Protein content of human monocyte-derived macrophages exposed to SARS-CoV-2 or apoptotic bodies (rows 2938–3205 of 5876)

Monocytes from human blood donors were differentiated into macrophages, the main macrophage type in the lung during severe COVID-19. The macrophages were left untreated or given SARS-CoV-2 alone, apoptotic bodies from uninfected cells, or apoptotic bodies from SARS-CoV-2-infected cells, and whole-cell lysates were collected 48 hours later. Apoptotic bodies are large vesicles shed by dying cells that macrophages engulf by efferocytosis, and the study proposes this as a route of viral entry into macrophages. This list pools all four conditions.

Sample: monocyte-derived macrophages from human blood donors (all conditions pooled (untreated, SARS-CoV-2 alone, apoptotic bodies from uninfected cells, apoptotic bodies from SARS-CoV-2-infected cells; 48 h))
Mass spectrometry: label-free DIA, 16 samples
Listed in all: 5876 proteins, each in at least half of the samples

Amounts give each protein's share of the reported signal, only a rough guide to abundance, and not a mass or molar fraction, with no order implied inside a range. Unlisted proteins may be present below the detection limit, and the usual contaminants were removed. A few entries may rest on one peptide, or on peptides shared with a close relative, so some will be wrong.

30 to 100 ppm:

| symbol | protein id | description |
| --- | --- | --- |
| AAGAB | Q6PD74 | Alpha- and gamma-adaptin-binding protein p34 |
| ACBD5 | Q5T8D3 | Acyl-CoA-binding domain-containing protein 5 |
| ACTL6A | O96019 | Actin-like protein 6A |
| ADI1 | Q9BV57 | Acireductone dioxygenase |
| ALG14 | Q96F25 | UDP-N-acetylglucosamine transferase subunit ALG14 |
| APOOL | Q6UXV4 | MICOS complex subunit MIC27 |
| ATM | Q13315 | Serine-protein kinase ATM |
| C1orf162 | Q8NEQ5 | Transmembrane protein C1orf162 |
| C2 | P06681 | Complement C2 |
| CCDC43 | Q96MW1 | Coiled-coil domain-containing protein 43 |
| CCR1 | P32246 | C-C chemokine receptor type 1 |
| CCS | O14618 | Copper chaperone for superoxide dismutase |
| COA3 | Q9Y2R0 | Cytochrome c oxidase assembly factor 3 homolog, mitochondrial |
| COG1 | Q8WTW3 | Conserved oligomeric Golgi complex subunit 1 |
| COG2 | Q14746 | Conserved oligomeric Golgi complex subunit 2 |
| CST3 | P01034 | Cystatin-C |
| CTDNEP1 | O95476 | CTD nuclear envelope phosphatase 1 |
| DAPK1 | P53355 | Death-associated protein kinase 1 |
| DDX23 | Q9BUQ8 | Probable ATP-dependent RNA helicase DDX23 |
| DHFR | P00374 | Dihydrofolate reductase |
| DIAPH2 | O60879 | Protein diaphanous homolog 2 |
| DNAJB6 | O75190 | DnaJ homolog subfamily B member 6 |
| ERCC1 | P07992 | DNA excision repair protein ERCC-1 |
| ERLEC1 | Q96DZ1 | Endoplasmic reticulum lectin 1 |
| EXOC5 | O00471 | Exocyst complex component 5 |
| GALNT1 | Q10472 | Polypeptide N-acetylgalactosaminyltransferase 1 |
| GGCX | P38435 | Vitamin K-dependent gamma-carboxylase |
| GSK3A | P49840 | Glycogen synthase kinase-3 alpha |
| GSTM1 | P09488 | Glutathione S-transferase Mu 1 |
| HAT1 | O14929 | Histone acetyltransferase type B catalytic subunit |
| HBS1L | Q9Y450 | HBS1-like protein |
| HNRNPDL | O14979 | Heterogeneous nuclear ribonucleoprotein D-like |
| IPO8 | O15397 | Importin-8 |
| KDSR | Q06136 | 3-ketodihydrosphingosine reductase |
| KIFBP | Q96EK5 | KIF-binding protein |
| LAMTOR4 | Q0VGL1 | Ragulator complex protein LAMTOR4 |
| LARP4B | Q92615 | La-related protein 4B |
| LGALS8 | O00214 | Galectin-8 |
| MEAK7 | Q6P9B6 | MTOR-associated protein MEAK7 |
| MLYCD | O95822 | Malonyl-CoA decarboxylase, mitochondrial |
| MPZL1 | O95297 | Myelin protein zero-like protein 1 |
| MRE11 | P49959 | Double-strand break repair protein MRE11 |
| MRPL2 | Q5T653 | Large ribosomal subunit protein uL2m |
| MRPL39 | Q9NYK5 | Large ribosomal subunit protein mL39 |
| MRPL58 | Q14197 | Large ribosomal subunit protein mL62 |
| MTFP1 | Q9UDX5 | Mitochondrial fission process protein 1 |
| MVK | Q03426 | Mevalonate kinase |
| NDUFA12 | Q9UI09 | NADH dehydrogenase [ubiquinone] 1 alpha subcomplex subunit 12 |
| NDUFS4 | O43181 | NADH dehydrogenase [ubiquinone] iron-sulfur protein 4, mitochondrial |
| NUBP1 | P53384 | Cytosolic Fe-S cluster assembly factor NUBP1 |
| NUP188 | Q5SRE5 | Nucleoporin NUP188 |
| OSCAR | Q8IYS5 | Osteoclast-associated immunoglobulin-like receptor |
| PBXIP1 | Q96AQ6 | Pre-B-cell leukemia transcription factor-interacting protein 1 |
| PFDN5 | Q99471 | Prefoldin subunit 5 |
| PFKM | P08237 | ATP-dependent 6-phosphofructokinase, muscle type |
| PIGT | Q969N2 | GPI-anchor transamidase component PIGT |
| PLEKHA2 | Q9HB19 | Pleckstrin homology domain-containing family A member 2 |
| POLR2B | P30876 | DNA-directed RNA polymerase II subunit RPB2 |
| POLR2E | P19388 | DNA-directed RNA polymerases I, II, and III subunit RPABC1 |
| PPIH | O43447 | Peptidyl-prolyl cis-trans isomerase H |
| PPP4R1 | Q8TF05 | Serine/threonine-protein phosphatase 4 regulatory subunit 1 |
| PRPF4 | O43172 | U4/U6 small nuclear ribonucleoprotein Prp4 |
| RAB34 | Q9BZG1 | Ras-related protein Rab-34 |
| RETREG2 | Q8NC44 | Reticulophagy regulator 2 |
| RNF170 | Q96K19 | E3 ubiquitin-protein ligase RNF170 |
| RNF40 | O75150 | E3 ubiquitin-protein ligase BRE1B |
| RPL26 | P61254 | Large ribosomal subunit protein uL24 |
| SARS2 | Q9NP81 | Serine--tRNA ligase, mitochondrial |
| SETD7 | Q8WTS6 | Histone-lysine N-methyltransferase SETD7 |
| SGPL1 | O95470 | Sphingosine-1-phosphate lyase 1 |
| SIGLEC9 | Q9Y336 | Sialic acid-binding Ig-like lectin 9 |
| SLC44A2 | Q8IWA5 | Choline transporter-like protein 2 |
| STX11 | O75558 | Syntaxin-11 |
| TBC1D13 | Q9NVG8 | TBC1 domain family member 13 |
| TBCD | Q9BTW9 | Tubulin-specific chaperone D |
| TCOF1 | Q13428 | Treacle protein |
| TMED8 | Q6PL24 | Protein TMED8 |
| TNFSF13 | O75888 | Tumor necrosis factor ligand superfamily member 13 |
| TP53RK | Q96S44 | EKC/KEOPS complex subunit TP53RK |
| TRAPPC11 | Q7Z392 | Trafficking protein particle complex subunit 11 |
| TUBGCP4 | Q9UGJ1 | Gamma-tubulin complex component 4 |
| UBE2R2 | Q712K3 | Ubiquitin-conjugating enzyme E2 R2 |
| UBL4A | P11441 | Ubiquitin-like protein 4A |
| USP4 | Q13107 | Ubiquitin carboxyl-terminal hydrolase 4 |
| VMA12 | Q8N511 | Vacuolar ATPase assembly protein VMA12 |
| ZFYVE26 | Q68DK2 | Zinc finger FYVE domain-containing protein 26 |
| ZNRD2 | O60232 | Protein ZNRD2 |
| ZW10 | O43264 | Centromere/kinetochore protein zw10 homolog |

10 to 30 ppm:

| symbol | accession | description |
| --- | --- | --- |
| AFG2A | Q8NB90 | ATPase family gene 2 protein homolog A |
| AFM | P43652 | Afamin |
| AFTPH | Q6ULP2 | Aftiphilin |
| AKR1B10 | O60218 | Aldo-keto reductase family 1 member B10 |
| ALDH7A1 | P49419 | Alpha-aminoadipic semialdehyde dehydrogenase |
| ALG11 | Q2TAA5 | GDP-Man:Man(3)GlcNAc(2)-PP-Dol alpha-1,2-mannosyltransferase |
| ANKS1A | Q92625 | Ankyrin repeat and SAM domain-containing protein 1A |
| ANO10 | Q9NW15 | Anoctamin-10 |
| AQP9 | O43315 | Aquaporin-9 |
| ARHGAP9 | Q9BRR9 | Rho GTPase-activating protein 9 |
| ARMC10 | Q8N2F6 | Armadillo repeat-containing protein 10 |
| ARMCX3 | Q9UH62 | Armadillo repeat-containing X-linked protein 3 |
| ATG2B | Q96BY7 | Autophagy-related protein 2 homolog B |
| ATP9B | O43861 | Probable phospholipid-transporting ATPase IIB |
| ATXN3 | P54252 | Ataxin-3 |
| AVL9 | Q8NBF6 | Late secretory pathway protein AVL9 homolog |
| BAG5 | Q9UL15 | BAG family molecular chaperone regulator 5 |
| BCKDK | O14874 | Branched-chain alpha-ketoacid dehydrogenase kinase |
| BRCC3 | P46736 | Lys-63-specific deubiquitinase BRCC36 |
| C2CD5 | Q86YS7 | C2 domain-containing protein 5 |
| CBFB | Q13951 | Core-binding factor subunit beta |
| CBS | P35520 | Cystathionine beta-synthase |
| CCAR1 | Q8IX12 | Cell division cycle and apoptosis regulator protein 1 |
| CD2AP | Q9Y5K6 | CD2-associated protein |
| CLIP2 | Q9UDT6 | CAP-Gly domain-containing linker protein 2 |
| CLPP | Q16740 | ATP-dependent Clp protease proteolytic subunit, mitochondrial |
| CNOT1 | A5YKK6 | CCR4-NOT transcription complex subunit 1 |
| COG8 | Q96MW5 | Conserved oligomeric Golgi complex subunit 8 |
| COMMD7 | Q86VX2 | COMM domain-containing protein 7 |
| COX7A2L | O14548 | Cytochrome c oxidase subunit 7A2-like, mitochondrial |
| CRLF3 | Q8IUI8 | Cytokine receptor-like factor 3 |
| CSF1 | P09603 | Macrophage colony-stimulating factor 1 |
| CTNNA1 | P35221 | Catenin alpha-1 |
| CYP4V2 | Q6ZWL3 | Cytochrome P450 4V2 |
| DBT | P11182 | Lipoamide acyltransferase component of branched-chain alpha-keto acid dehydrogenase complex, mitochondrial |
| DCTN6 | O00399 | Dynactin subunit 6 |
| DEK | P35659 | Protein DEK |
| DGLUCY | Q7Z3D6 | D-glutamate cyclase, mitochondrial |
| DICER1 | Q9UPY3 | Endoribonuclease Dicer |
| DLGAP4 | Q9Y2H0 | Disks large-associated protein 4 |
| DNAJC11 | Q9NVH1 | DnaJ homolog subfamily C member 11 |
| DOK1 | Q99704 | Docking protein 1 |
| EHBP1L1 | Q8N3D4 | EH domain-binding protein 1-like protein 1 |
| ELP3 | Q9H9T3 | Elongator complex protein 3 |
| EMP3 | P54852 | Epithelial membrane protein 3 |
| ENDOD1 | O94919 | Endonuclease domain-containing 1 protein |
| EPG5 | Q9HCE0 | Ectopic P granules protein 5 homolog |
| ETNK1 | Q9HBU6 | Ethanolamine kinase 1 |
| EXOC1 | Q9NV70 | Exocyst complex component 1 |
| FAF1 | Q9UNN5 | FAS-associated factor 1 |
| FAM91A1 | Q658Y4 | Protein FAM91A1 |
| FCGR2A | P12318 | Low affinity immunoglobulin gamma Fc region receptor II-a |
| FGD2 | Q7Z6J4 | FYVE, RhoGEF and PH domain-containing protein 2 |
| FGD5 | Q6ZNL6 | FYVE, RhoGEF and PH domain-containing protein 5 |
| GIGYF2 | Q6Y7W6 | GRB10-interacting GYF protein 2 |
| GLRX5 | Q86SX6 | Glutaredoxin-related protein 5, mitochondrial |
| GPN1 | Q9HCN4 | GPN-loop GTPase 1 |
| HLA-H | P01893 | Putative HLA class I histocompatibility antigen, alpha chain H |
| IKBKE | Q14164 | Inhibitor of nuclear factor kappa-B kinase subunit epsilon |
| IL17RA | Q96F46 | Interleukin-17 receptor A |
| ISG15 | P05161 | Ubiquitin-like protein ISG15 |
| JMJD6 | Q6NYC1 | Bifunctional arginine demethylase and lysyl-hydroxylase JMJD6 |
| KPNA3 | O00505 | Importin subunit alpha-4 |
| LANCL2 | Q9NS86 | LanC-like protein 2 |
| LCMT1 | Q9UIC8 | Leucine carboxyl methyltransferase 1 |
| LILRB1 | Q8NHL6 | Leukocyte immunoglobulin-like receptor subfamily B member 1 |
| LPGAT1 | Q92604 | Acyl-CoA:lysophosphatidylglycerol acyltransferase 1 |
| LRCH4 | O75427 | Leucine-rich repeat and calponin homology domain-containing protein 4 |
| LRRC57 | Q8N9N7 | Leucine-rich repeat-containing protein 57 |
| LRRC8A | Q8IWT6 | Volume-regulated anion channel subunit LRRC8A |
| LSM8 | O95777 | U6 snRNA-associated Sm-like protein LSm8 |
| MAN1B1 | Q9UKM7 | Endoplasmic reticulum mannosyl-oligosaccharide 1,2-alpha-mannosidase |
| MAPKAPK2 | P49137 | MAP kinase-activated protein kinase 2 |
| MAVS | Q7Z434 | Mitochondrial antiviral-signaling protein |
| MCM3 | P25205 | DNA replication licensing factor MCM3 |
| MCM6 | Q14566 | DNA replication licensing factor MCM6 |
| MCOLN1 | Q9GZU1 | Mucolipin-1 |
| MFN2 | O95140 | Mitofusin-2 |
| MOB3A | Q96BX8 | MOB kinase activator 3A |
| MRAS | O14807 | Ras-related protein M-Ras |
| MRI1 | Q9BV20 | Methylthioribose-1-phosphate isomerase |
| MRPL4 | Q9BYD3 | Large ribosomal subunit protein uL4m |
| MRPL45 | Q9BRJ2 | Large ribosomal subunit protein mL45 |
| MSH2 | P43246 | DNA mismatch repair protein Msh2 |
| MTHFS | P49914 | 5-formyltetrahydrofolate cyclo-ligase |
| MTMR1 | Q13613 | Phosphatidylinositol-3-phosphate phosphatase MTMR1 |
| NAA20 | P61599 | N-alpha-acetyltransferase 20 |
| NADK2 | Q4G0N4 | NAD kinase 2, mitochondrial |
| NDUFB1 | O75438 | NADH dehydrogenase [ubiquinone] 1 beta subcomplex subunit 1 |
| NFKBIE | O00221 | NF-kappa-B inhibitor epsilon |
| NPEPL1 | Q8NDH3 | Probable aminopeptidase NPEPL1 |
| NPRL3 | Q12980 | GATOR1 complex protein NPRL3 |
| NQO1 | P15559 | NAD(P)H dehydrogenase [quinone] 1 |
| NTAN1 | Q96AB6 | Protein N-terminal asparagine amidohydrolase |
| NTMT1 | Q9BV86 | N-terminal Xaa-Pro-Lys N-methyltransferase 1 |
| NUCKS1 | Q9H1E3 | Nuclear ubiquitous casein and cyclin-dependent kinase substrate 1 |
| NUDCD1 | Q96RS6 | NudC domain-containing protein 1 |
| NUDT2 | P50583 | Bis(5'-nucleosyl)-tetraphosphatase [asymmetrical] |
| NUDT4 | Q9NZJ9 | Diphosphoinositol polyphosphate phosphohydrolase 2 |
| NUP153 | P49790 | Nuclear pore complex protein Nup153 |
| NUP98 | P52948 | Nuclear pore complex protein Nup98-Nup96 |
| ORM2 | P19652 | Alpha-1-acid glycoprotein 2 |
| PAFAH2 | Q99487 | Platelet-activating factor acetylhydrolase 2, cytoplasmic |
| PARVB | Q9HBI1 | Beta-parvin |
| PDXP | Q96GD0 | Chronophin |
| PEX11B | O96011 | Peroxisomal membrane protein 11B |
| PFDN4 | Q9NQP4 | Prefoldin subunit 4 |
| PHPT1 | Q9NRX4 | 14 kDa phosphohistidine phosphatase |
| PLCL2 | Q9UPR0 | Inactive phospholipase C-like protein 2 |
| PPAT | Q06203 | Amidophosphoribosyltransferase |
| PPP1R12C | Q9BZL4 | Protein phosphatase 1 regulatory subunit 12C |
| PPP3CC | P48454 | Serine/threonine-protein phosphatase 2B catalytic subunit gamma isoform |
| PRRC2C | Q9Y520 | Protein PRRC2C |
| PSME4 | Q14997 | Proteasome activator complex subunit 4 |
| PUDP | Q08623 | Pseudouridine-5'-phosphatase |
| QPCTL | Q9NXS2 | Glutaminyl-peptide cyclotransferase-like protein |
| QSOX2 | Q6ZRP7 | Sulfhydryl oxidase 2 |
| RAB12 | Q6IQ22 | Ras-related protein Rab-12 |
| RAB43 | Q86YS6 | Ras-related protein Rab-43 |
| RABAC1 | Q9UI14 | Prenylated Rab acceptor protein 1 |
| RABIF | P47224 | Guanine nucleotide exchange factor MSS4 |
| RALY | Q9UKM9 | RNA-binding protein Raly |
| RASA4B | C9J798 | Ras GTPase-activating protein 4B |
| RBM10 | P98175 | RNA-binding protein 10 |
| RIPK1 | Q13546 | Receptor-interacting serine/threonine-protein kinase 1 |
| ROGDI | Q9GZN7 | Protein rogdi homolog |
| RPA1 | P27694 | Replication protein A 70 kDa DNA-binding subunit |
| RUFY3 | Q7L099 | Protein RUFY3 |
| SCO1 | O75880 | Protein SCO1 homolog, mitochondrial |
| SEH1L | Q96EE3 | Nucleoporin SEH1 |
| SELENOI | Q9C0D9 | Ethanolaminephosphotransferase 1 |
| SELENON | Q9NZV5 | Selenoprotein N |
| SEPSECS | Q9HD40 | O-phosphoseryl-tRNA(Sec) selenium transferase |
| SF3B4 | Q15427 | Splicing factor 3B subunit 4 |
| SH3KBP1 | Q96B97 | SH3 domain-containing kinase-binding protein 1 |
| SLAIN2 | Q9P270 | SLAIN motif-containing protein 2 |
| SLC35B2 | Q8TB61 | Adenosine 3'-phospho 5'-phosphosulfate transporter 1 |
| SLC35F6 | Q8N357 | Solute carrier family 35 member F6 |
| SLC49A4 | Q96SL1 | Solute carrier family 49 member 4 |
| SMU1 | Q2TAY7 | WD40 repeat-containing protein SMU1 |
| SNX4 | O95219 | Sorting nexin-4 |
| SPAG7 | O75391 | Sperm-associated antigen 7 |
| SPPL2A | Q8TCT8 | Signal peptide peptidase-like 2A |
| SPRYD7 | Q5W111 | SPRY domain-containing protein 7 |
| STK11IP | Q8N1F8 | Serine/threonine-protein kinase 11-interacting protein |
| STX3 | Q13277 | Syntaxin-3 |
| SUN2 | Q9UH99 | SUN domain-containing protein 2 |
| SUPV3L1 | Q8IYB8 | ATP-dependent RNA helicase SUPV3L1, mitochondrial |
| TAB1 | Q15750 | TGF-beta-activated kinase 1 and MAP3K7-binding protein 1 |
| TANGO2 | Q6ICL3 | Transport and Golgi organization protein 2 homolog |
| TAPBPL | Q9BX59 | Tapasin-related protein |
| TBC1D23 | Q9NUY8 | TBC1 domain family member 23 |
| TFEB | P19484 | Transcription factor EB |
| TGFBI | Q15582 | Transforming growth factor-beta-induced protein ig-h3 |
| THOC6 | Q86W42 | THO complex subunit 6 |
| TIAL1 | Q01085 | Nucleolysin TIAR |
| TIMP2 | P16035 | Metalloproteinase inhibitor 2 |
| TIMP3 | P35625 | Metalloproteinase inhibitor 3 |
| TIPRL | O75663 | TIP41-like protein |
| TK2 | O00142 | Thymidine kinase 2, mitochondrial |
| TLE3 | Q04726 | Transducin-like enhancer protein 3 |
| TM6SF1 | Q9BZW5 | Transmembrane 6 superfamily member 1 |
| TM9SF1 | O15321 | Transmembrane 9 superfamily member 1 |
| TMED1 | Q13445 | Transmembrane emp24 domain-containing protein 1 |
| TMEM106A | Q96A25 | Transmembrane protein 106A |
| TMEM123 | Q8N131 | Porimin |
| TNKS1BP1 | Q9C0C2 | 182 kDa tankyrase-1-binding protein |
| TOP1 | P11387 | DNA topoisomerase 1 |
| TRIM47 | Q96LD4 | E3 ubiquitin-protein ligase TRIM47 |
| UBA5 | Q9GZZ9 | Ubiquitin-like modifier-activating enzyme 5 |
| UBE2Q1 | Q7Z7E8 | Ubiquitin-conjugating enzyme E2 Q1 |
| UBE4B | O95155 | Ubiquitin conjugation factor E4 B |
| UBR3 | Q6ZT12 | E3 ubiquitin-protein ligase UBR3 |
| USP47 | Q96K76 | Ubiquitin carboxyl-terminal hydrolase 47 |
| YARS2 | Q9Y2Z4 | Tyrosine--tRNA ligase, mitochondrial |
| YIF1B | Q5BJH7 | Protein YIF1B |
| YIPF1 | Q9Y548 | Protein YIPF1 |
| YIPF4 | Q9BSR8 | Protein YIPF4 |
| YTHDF3 | Q7Z739 | YTH domain-containing family protein 3 |
| ZNF598 | Q86UK7 | E3 ubiquitin-protein ligase ZNF598 |